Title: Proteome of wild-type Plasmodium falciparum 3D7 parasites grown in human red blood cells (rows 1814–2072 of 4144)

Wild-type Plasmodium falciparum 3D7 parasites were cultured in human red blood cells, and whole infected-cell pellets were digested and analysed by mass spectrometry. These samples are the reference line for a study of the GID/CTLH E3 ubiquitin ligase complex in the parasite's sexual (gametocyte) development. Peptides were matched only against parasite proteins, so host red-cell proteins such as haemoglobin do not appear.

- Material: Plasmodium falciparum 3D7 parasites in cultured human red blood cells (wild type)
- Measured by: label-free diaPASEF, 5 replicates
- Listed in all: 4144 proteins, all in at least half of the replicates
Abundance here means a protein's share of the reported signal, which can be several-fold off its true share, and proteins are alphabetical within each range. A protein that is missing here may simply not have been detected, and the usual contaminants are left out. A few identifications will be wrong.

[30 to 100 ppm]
Symbol	Accession	Description
AK2	Q8IB06	Adenylate kinase 2
CHT1	Q8I4R4	Chitinase
DTD	Q8IIS0	D-aminoacyl-tRNA deacylase
ERD2	Q76NM1	ER lumen protein-retaining receptor
FP1	P25805	Falcipain-1
PES	Q8IIS5	Pescadillo homolog
PF07_0014	Q8IC32	Leucine-rich repeat and coiled-coil domain-containing protein PF3D7_0703800
PF14_0322	Q8ILC2	Queuine tRNA-ribosyltransferase-like protein
PF3D7_0104300	Q8I296	Ubiquitin carboxyl-terminal hydrolase 1, putative
PF3D7_0104800	Q8I291	Novel putative transporter 1, putative
PF3D7_0106700	Q8I275	Small ribosomal subunit assembling AARP2 protein
PF3D7_0110400	Q8I241	DNA-directed RNA polymerase II subunit RPB9, putative
PF3D7_0111400	B9ZSI9	Uncharacterized protein
PF3D7_0201800	O96123	Knob associated heat shock protein 40
PF3D7_0205400	O96149	PCI domain-containing protein, putative
PF3D7_0207700	O96164	Serine repeat antigen 4
PF3D7_0209100	O96176	Patatin-like phospholipase, putative
PF3D7_0210700	O96189	Syntaxin, Qa-SNARE family
PF3D7_0211500	O96195	GAF domain-related protein, putative
PF3D7_0216900	O96248	Plasmodium RESA N-terminal domain-containing protein
PF3D7_0217700	Q8I657	E2F-associated phosphoprotein, putative
PF3D7_0219100	O96268	Saccharopine dehydrogenase, putative
PF3D7_0220100	O96276	DnaJ protein, putative
PF3D7_0302700	Q9NDU7	CDGSH iron-sulfur domain-containing protein, putative
PF3D7_0303300	O77315	DNA-directed RNA polymerases I, II, and III subunit RPABC2, putative
PF3D7_0303500	O97225	Spindle pole body protein, putative
PF3D7_0309800	O77335	YTH domain-containing protein, putative
PF3D7_0310900	O77357	Uncharacterized protein
PF3D7_0311100	O77355	Pre-mRNA splicing factor, putative
PF3D7_0311600	O77351	Dolichyl-diphosphooligosaccharide--protein glycosyltransferase subunit 1
PF3D7_0314400	O97259	Serine/threonine-protein phosphatase
PF3D7_0315800	O97273	Zinc finger protein, putative
PF3D7_0318900	O77369	DUF1682 domain-containing protein
PF3D7_0319200	O77366	CCR4 domain-containing protein 4, putative
PF3D7_0319400	O97277	Kinesin-8, putative
PF3D7_0320500	O97284	Nicotinamidase, putative
PF3D7_0321400	C0H482	Protein kinase, putative
PF3D7_0322700	O97298	Uncharacterized protein
PF3D7_0403700	Q8I1Z2	Pre-mRNA-splicing factor CLF1, putative
PF3D7_0406700	C0H492	KLRAQ domain-containing protein
PF3D7_0409500	C0H4A1	NAD(P)-binding protein, putative
PF3D7_0410400	Q9U0I4	Exosome complex component RRP4
PF3D7_0411100	Q9U0H7	Mediator of RNA polymerase II transcription subunit 8, putative
PF3D7_0415300	Q8I1T4	Cdc2-related protein kinase 3
PF3D7_0415700	Q8I1T0	Uncharacterized protein
PF3D7_0416000	Q8I1S7	RNA-binding protein, putative
PF3D7_0416700	C0H4A8	CDGSH iron-sulfur domain-containing protein, putative
PF3D7_0419700	Q8I1P1	Apical merozoite protein
PF3D7_0422200	Q8IFP4	Erythrocyte membrane-associated antigen
PF3D7_0422600	Q8IFP0	Uncharacterized protein
PF3D7_0424500	Q8IFM1	Serine/threonine protein kinase, FIKK family
PF3D7_0503000	C0H4C3	50S ribosomal protein L28, apicoplast, putative
PF3D7_0503500	Q8I466	Protein kinase, putative
PF3D7_0508500	Q8I418	Guanidine nucleotide exchange factor
PF3D7_0509800	Q8I406	Phosphatidylinositol 4-kinase
PF3D7_0516300	Q8I3U5	tRNA pseudouridine synthase, putative
PF3D7_0517900	C0H4E5	Zinc finger protein, putative
PF3D7_0520200	Q8I3Q8	Mediator of RNA polymerase II transcription subunit 17, putative
PF3D7_0521800	C0H4F6	AFG1-like ATPase, putative
PF3D7_0524300	Q8I3M2	Uncharacterized protein
PF3D7_0524600	Q8I3L9	50S ribosomal protein L12, apicoplast, putative
PF3D7_0526500	Q8I3K0	Suf domain-containing protein
PF3D7_0527000	Q8I3J5	DNA replication licensing factor MCM3, putative
PF3D7_0530600	Q8I3G2	XAP-5 DNA binding protein, putative
PF3D7_0607600	C6KSS4	Spindle assembly abnormal protein 6, putative
PF3D7_0610500	C6KSV1	Aminoacyl-tRNA hydrolase
PF3D7_0610700	C6KSV2	Transcription factor Pcc1
PF3D7_0614300	C6KSY4	Major facilitator superfamily-related transporter, putative
PF3D7_0614400	C6KSY5	Pre-mRNA-splicing factor CWF7, putative
PF3D7_0615100	C6KSZ2	Enoyl-acyl carrier reductase
PF3D7_0615600	C6KSZ7	Zinc finger protein, putative
PF3D7_0616900	C6KT10	Uncharacterized protein
PF3D7_0619900	C6KT39	Splicing factor 3A subunit 2, putative
PF3D7_0624200	C6KT78	SURP motif domain-containing protein
PF3D7_0627100	C6KTA7	Ankyrin-repeat protein, putative
PF3D7_0628600	C6KTC1	DNA methyltransferase 1-associated protein 1, putative
PF3D7_0702900	C0H4K1	Centrin, putative
PF3D7_0703900	A0A143ZY62	Uncharacterized protein
PF3D7_0704100	C0H4K4	Basal complex transmembrane protein 2
PF3D7_0705000	Q8IC20	mRNA (guanine-N(7)-)-methyltransferase
PF3D7_0707400	C0H4M1	AAA family ATPase, putative
PF3D7_0710100	Q8IBY9	Uncharacterized protein
PF3D7_0711400	Q8IBX6	Histone deacetylase complex subunit SAP18, putative
PF3D7_0713500	Q8IBW2	Uncharacterized protein
PF3D7_0719200	C0H4N8	NIMA related kinase 4
PF3D7_0719900	Q8IBQ3	Trs120/TRAPPC9 first Ig-like domain-containing protein
PF3D7_0725300	Q8IBJ8	WD repeat-containing protein
PF3D7_0726300	Q8IBJ3	DNA mismatch repair protein PMS1, putative
PF3D7_0726400	C0H4P4	Uncharacterized protein
PF3D7_0727000	Q8IBI7	Vacuolar protein sorting-associated protein 53, putative
PF3D7_0730200	Q8IBF8	AP complex subunit beta
PF3D7_0731300	Q8IBE9	PRESAN domain-containing protein
PF3D7_0731500	Q8IBE8	Erythrocyte binding antigen-175
PF3D7_0802300	Q8IAM3	Periodic tryptophan protein 2, putative
PF3D7_0804500	A0A143ZZV5	RAVE complex protein Rav1 C-terminal domain-containing protein
PF3D7_0805000	C0H4R4	Alpha/beta hydrolase, putative
PF3D7_0805700	C0H4R8	Serine/threonine protein kinase, FIKK family
PF3D7_0807000	C0H4S5	YEATS domain-containing protein, putative
PF3D7_0808450	A0A5K1K8M7	Protein MPODD, putative
PF3D7_0809250	A0A5K1K8Z8	Uncharacterized protein
PF3D7_0810700	A0A143ZWS9	Uncharacterized protein
PF3D7_0811300	C0H4T9	CCR4-associated factor 1
PF3D7_0813100	Q8IAW6	Uncharacterized protein
PF3D7_0818800	Q8IB23	U3 small nucleolar ribonucleoprotein protein IMP4, putative
PF3D7_0824200	C0H4X4	Uncharacterized protein
PF3D7_0825900	Q8IB92	Uncharacterized protein
PF3D7_0826900	C0H4Y1	Uncharacterized protein
PF3D7_0827300	Q8IBA5	Uncharacterized protein
PF3D7_0829600	C0H4Z2	Early transcribed membrane protein 8
PF3D7_0830400	Q8IBD0	CRA domain-containing protein, putative
PF3D7_0831600	A0A143ZVM1	Cytoadherence linked asexual protein 8
PF3D7_0906300	Q8I386	Maf-like protein, putative
PF3D7_0912100	Q8I331	Zinc finger protein, putative
PF3D7_0912800	Q8I324	tRNA (adenine(58)-N(1))-methyltransferase non-catalytic subunit TRM6
PF3D7_0914900	Q8I303	BSD-domain protein, putative
PF3D7_0916000	Q8I2Z2	Major facilitator superfamily domain-containing protein, putative
PF3D7_0917500	Q8I2X8	J domain-containing protein
PF3D7_0917700	Q8I2X6	GPN-loop GTPase 2
PF3D7_0922700	Q8I2S9	Pre-mRNA-splicing factor 18
PF3D7_0924000	Q8I2R7	Patatin-like phospholipase, putative
PF3D7_0928200	Q8I2M7	Uncharacterized protein
PF3D7_0930600.1	Q8I2K8	Peptidyl-prolyl cis-trans isomerase
PF3D7_0931000	Q8I2K5	Elongation factor Tu, putative
PF3D7_0933500	Q8I2I3	Gamma-tubulin complex component, putative
PF3D7_0934100	Q8I2H7	General transcription and DNA repair factor IIH helicase subunit XPD
PF3D7_0934300	Q8I2H5	ATP synthase-associated protein, putative
PF3D7_1003300	Q8IK04	N-terminal acetyltransferase A complex catalytic subunit ARD1, putative
PF3D7_1008100	Q8IJW2	Zinc finger protein, putative
PF3D7_1014600	Q8IJP9	Transcriptional coactivator ADA2
PF3D7_1020600	Q8IJJ6	Uncharacterized protein
PF3D7_1021300	Q8IJJ0	Apicoplast integral membrane protein, putative
PF3D7_1026900	C6S3D7	Biotin--protein ligase 1
PF3D7_1027400	Q8IJC9	DNA-directed RNA polymerase II subunit RPB7, putative
PF3D7_1031000	Q7KQL2	Ookinete surface protein P25
PF3D7_1031400.2	A0A144A039	OTU-like cysteine protease
PF3D7_1032700	Q8IJ80	Uncharacterized protein
PF3D7_1034200	Q8IJ68	Ribosomal protein L27, putative
PF3D7_1106200	Q8IIU1	Uncharacterized protein
PF3D7_1107500	Q8IIS7	Prefoldin, putative
PF3D7_1108000	Q8IIS2	IWS1-like protein, putative
PF3D7_1108800	Q8IIR5	Uncharacterized protein
PF3D7_1110100	A0A143ZYA8	C2 domain-containing protein
PF3D7_1111000	Q8IIQ2	tRNA m5C-methyltransferase, putative
PF3D7_1112900	A0A143ZZU6	Uncharacterized protein
PF3D7_1116600	Q8IIK0	Dolichyl-diphosphooligosaccharide--protein glycotransferase
PF3D7_1116900	A0A144A0T9	Uncharacterized protein
PF3D7_1119500	Q8IIH2	AP-4 complex subunit mu, putative
PF3D7_1121800	Q8IIE8	Peptidase M16, putative
PF3D7_1122500	Q8IIE1	Uncharacterized protein
PF3D7_1123300	Q8IID0	RING zinc finger protein, putative
PF3D7_1124100	Q8IIC2	BEACH domain-containing protein, putative
PF3D7_1125200	A0A143ZYV5	Ubiquitin-like domain-containing protein
PF3D7_1125400	Q8IIA9	Mitochondrial import inner membrane translocase subunit TIM44, putative
PF3D7_1127500	Q8II88	Protein disulfide-isomerase, putative
PF3D7_1131000	Q8II54	RNA-binding protein s1, putative
PF3D7_1135000.1	Q8II14	PQ-loop repeat-containing protein
PF3D7_1141600	Q8IHU9	Dolichol-phosphate mannosyltransferase subunit 1
PF3D7_1142300	Q8IHU2	Uncharacterized protein
PF3D7_1143900	Q8IHS6	ATP-dependent (S)-NAD(P)H-hydrate dehydratase
PF3D7_1145800	Q8IHR0	DNA-directed RNA polymerase III subunit RPC3
PF3D7_1200800	Q8I637	Serine/threonine protein kinase, FIKK family
PF3D7_1201100	Q8I634	RESA-like protein with PHIST and DnaJ domains
PF3D7_1201900	Q8I626	Uncharacterized protein
PF3D7_1205100	Q8I5Z4	O-phosphoseryl-tRNA(Sec) selenium transferase
PF3D7_1206600	Q8I5X9	DNA-directed RNA polymerase subunit beta
PF3D7_1206900	A0A143ZZF4	Uncharacterized protein
PF3D7_1207100	Q8I5X4	Small subunit rRNA processing factor, putative
PF3D7_1212400	Q8I5S8	Tetratricopeptide repeat protein, putative
PF3D7_1213200	Q8I5S3	Mediator of RNA polymerase II transcription subunit 18, putative
PF3D7_1223800	Q8I5H9	Citrate/oxoglutarate carrier protein, putative
PF3D7_1225200	Q8I5G5	SANT domain-containing protein
PF3D7_1226800	Q8I5F0	Ubiquitinyl hydrolase 1
PF3D7_1228400	Q8I5D4	Uncharacterized protein
PF3D7_1230000	A0A144A0A3	TBC domain-containing protein, putative
PF3D7_1231800	Q8I5A3	Asparagine-rich protein, putative
PF3D7_1233900	Q8I583	Sentrin-specific protease 1
PF3D7_1234100	Q8I581	Bromodomain protein, putative
PF3D7_1235200	Q8I570	H(+)-exporting diphosphatase
PF3D7_1237800	Q8I545	Ubiquitin-like modifier HUB1, putative
PF3D7_1240400	Q8I520	Erythrocyte membrane protein 1, PfEMP1
PF3D7_1241200	Q8I517	Uncharacterized protein
PF3D7_1245600	Q8I4X5	Kinesin, putative
PF3D7_1245800	Q8I4X4	Epsin-like protein, putative
PF3D7_1301600	Q76NM5	Erythrocyte binding antigen-140
PF3D7_1304200.1	A0A143ZWJ6	Magnesium transporter
PF3D7_1305900	Q8IEQ6	Uncharacterized protein
PF3D7_1306700	Q8IEP8	Uncharacterized protein
PF3D7_1308100	Q8IEN4	CCAAT-binding transcription factor, putative
PF3D7_1308500	Q8IEN0	Uncharacterized protein
PF3D7_1310300	Q8IEL2	Zinc finger protein, putative
PF3D7_1312800	Q8IEJ4	Uncharacterized protein
PF3D7_1313800	C0H5B3	Uncharacterized protein
PF3D7_1315300	Q8IEG2	Uncharacterized protein
PF3D7_1317100	Q8IEE5	DNA helicase
PF3D7_1320900	C0H5C7	RNA-binding protein, putative
PF3D7_1322800	A0A5K1K836	Uncharacterized protein
PF3D7_1323300	Q8IE83	N-alpha-acetyltransferase 40
PF3D7_1324200	Q8IE75	Micro-fibrillar-associated protein, putative
PF3D7_1327000	A0A5K1K8S6	Uncharacterized protein
PF3D7_1328400	C0H5E6	DUF1279 domain-containing protein
PF3D7_1349300	Q8IDK6	Tyrosine kinase-like protein
PF3D7_1351900	A0A5K1K9A6	Uncharacterized protein
PF3D7_1357400	A0A5K1K8N6	DUF4211 domain-containing protein
PF3D7_1357700	A0A5K1K903	U3 small nucleolar RNA-associated protein 21, putative
PF3D7_1358000	A0A5K1K9G0	Patatin-like phospholipase, putative
PF3D7_1359300	Q8IDB6	Exosome complex exonuclease RRP44
PF3D7_1360100	Q8IDA4	RNA-binding protein, putative
PF3D7_1363100	A0A5K1K9B5	Uncharacterized protein
PF3D7_1363200	Q8ID74	Bifunctional polynucleotide phosphatase/kinase
PF3D7_1364200	A0A5K1K9A0	Nucleoporin NUP205, putative
PF3D7_1364400	A0A5K1K8L4	Uncharacterized protein
PF3D7_1369400	C0H5L6	Uncharacterized protein
PF3D7_1372400	C0H5N0	Acyl-CoA synthetase
PF3D7_1402000	Q8IM69	Exopolyphosphatase
PF3D7_1402700	A0A144A0W9	U2 snRNP-associated SURP motif-containing protein, putative
PF3D7_1405000	Q8IM44	Uncharacterized protein
PF3D7_1405100	Q8IM43	GTPase-activating protein, putative
PF3D7_1410300	Q8ILZ2	WD repeat-containing protein, putative
PF3D7_1411100.1	Q8ILY4	Uncharacterized protein
PF3D7_1411500	Q8ILY0	MI domain-containing protein
PF3D7_1413800	Q8ILV7	2-(3-amino-3-carboxypropyl)histidine synthase subunit 1
PF3D7_1416300	Q8ILT3	N-acyl-phosphatidylethanolamine-hydrolyzing phospholipase D, putative
PF3D7_1420000	Q8ILQ0	Splicing factor 3B subunit 4, putative
PF3D7_1420900	Q8ILP1	Mannose-1-phosphate guanyltransferase, putative
PF3D7_1421100	Q8ILN9	Uncharacterized protein
PF3D7_1421500	Q8ILN5	Mitochondrial import inner membrane translocase subunit TIM8, putative
PF3D7_1426800	Q8ILJ6	Uncharacterized protein
PF3D7_1426900	Q8ILJ5	Cytochrome b-c1 complex subunit 6
PF3D7_1427500	Q8ILI9	DNA mismatch repair protein MSH2, putative
PF3D7_1427800	Q8ILI7	Exosome complex component RRP41
PF3D7_1429500	Q8ILG9	Diphthamide biosynthesis protein 2, putative
PF3D7_1430600	Q8ILF8	Endonuclease/exonuclease/phosphatase family protein, putative
PF3D7_1432900	Q8ILD3	SF-assemblin, putative
PF3D7_1435300	Q8ILB1	Glutamate synthase
PF3D7_1436900	Q8IL97	Bis(5'-adenosyl)-triphosphatase
PF3D7_1439300	Q8IL76	Sad1/UNC domain-containing protein, putative
PF3D7_1442500	Q8IL46	Geranylgeranyl transferase type-2 subunit alpha
PF3D7_1448000	Q8IKZ5	U3 small nucleolar RNA-associated protein 12, putative
PF3D7_1448600	Q8IKY7	SNARE protein, putative
PF3D7_1453000	Q8IKU7	Uncharacterized protein
PF3D7_1456400	Q8IKR5	Uncharacterized protein
PF3D7_1458700	Q8IKP4	Exonuclease V, mitochondrial, putative
PF3D7_1462100	Q8IKL3	Uncharacterized protein
PF3D7_1464200	Q8IKJ5	Zinc finger protein, putative
PF3D7_1464500	Q8IKJ2	Uncharacterized protein
PF3D7_1466100	Q8IKH5	Serine/threonine-protein phosphatase
PF3D7_1470300	Q8IKD5	Uncharacterized protein
PF3D7_1471000	Q8I717	RNA 3'-terminal phosphate cyclase-like protein, putative
PF3D7_1471400	Q8IKC5	Diacylglycerol kinase
PF3D7_1474300	Q8IK95	DNA repair metallo-beta-lactamase protein, putative
PF3D7_1475400	Q8IK84	Cysteine repeat modular protein 4
PFC0760c	O77384	Protein PFC0760c
PFS230P	O96175	Male gametocyte surface protein P230p
PIP5K	Q8I239	Phosphatidylinositol 4-phosphate 5-kinase
RPL37A	O96184	Large ribosomal subunit protein eL43
RPL44	O97231	Large ribosomal subunit protein eL42
SUB2	Q8IHZ5	Subtilisin-like protease 2
VPS60	Q8IL52	Putative vacuolar protein sorting-associated protein 60
YVH1	O77334	Dual specificity protein phosphatase YVH1